alh-1, Aldehyde dehydrogenase domain-containing protein, Caenorhabditis elegans

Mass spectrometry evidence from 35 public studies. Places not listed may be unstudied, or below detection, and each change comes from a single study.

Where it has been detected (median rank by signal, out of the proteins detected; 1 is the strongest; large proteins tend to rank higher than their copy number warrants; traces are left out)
* larva	#60 of 3300 (1 study)
* dauer larva	#69 of 3100 (1 study)
* whole animal	#140 of 4300 (5 studies, 100 to 350)
* young adult	#140 of 3000 (4 studies, 100 to 210)
* whole body	#120 of 1800 (9 studies, middle half 72 to 260)
* whole worm	#110 of 1400 (1 study)
* whole organism	#180 of 3800 (7 studies, 99 to 220)
* intestine	#160 of 2100 (1 study)
* L4 larva	#160 of 1700 (1 study)
* whole body (Caenorhabditis elegans with Salmonella enterica)	#76 of 320 (1 study)
* gonad	#300 of 2500 (1 study)
* germline	#180 of 720 (1 study)
* adult worm	#390 of 2100 (1 study)
* embryo	#990 of 1900 (1 study)

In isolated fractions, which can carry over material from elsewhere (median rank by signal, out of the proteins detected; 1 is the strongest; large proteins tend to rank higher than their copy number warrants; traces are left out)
* whole-animal lysate, soluble fraction	#24 of 4000 (1 study)
* whole animal, insoluble fraction	#53 of 3900 (1 study)
* whole-animal lysate, insoluble fraction	#190 of 2700 (1 study)
* whole animal, polysomes	#240 of 2900 (1 study)
* larva, soluble fraction	#190 of 790 (1 study)

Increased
* rpn-6 RNAi vs empty vector RNAi, in whole day 5 adult Caenorhabditis elegans worms: 1.8-fold (n=3)

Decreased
* day 6 vs day 0, wild type, in insoluble protein aggregates from Caenorhabditis elegans: 2.5-fold (n=3)
* added Hsp16.2 vs no added chaperone, in insoluble fraction of lysate from non-synchronized hsp-17 deletion Caenorhabditis elegans heated at 37 °C: 2-fold (n=4)
* added Sip1 vs no added chaperone, in insoluble fraction of lysate from non-synchronized hsp-17 deletion Caenorhabditis elegans heated at 37 °C: 1.7-fold (n=4)
* day 15 vs day 1 of adulthood, wild type, in whole adult C. elegans worms: 2.6-fold (n=4)

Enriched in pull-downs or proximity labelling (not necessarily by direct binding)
* anti-Lys48-linked polyubiquitin IP vs anti-FLAG control IP, in immunoprecipitates from wild-type Caenorhabditis elegans at day 5 of adulthood: quantified only in K48 polyUb IP (n=3)
* MSTR-1::TurboID pull-down vs wild-type N2 (no TurboID), in streptavidin pull-downs from L4-stage Caenorhabditis elegans worms grown on OP50 with biotin at 25 C: quantified only in MSTR-1 TurboID (n=3)

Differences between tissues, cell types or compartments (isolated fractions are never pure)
* gonad vs intestine, single-worm tissue, in Caenorhabditis elegans: 3.4-fold lower (n=6)
* gonad vs intestine, tissue pooled from five worms, in Caenorhabditis elegans: 5.7-fold lower (n=4)
* gonad vs intestine, in Caenorhabditis elegans: 6.7-fold lower (n=3)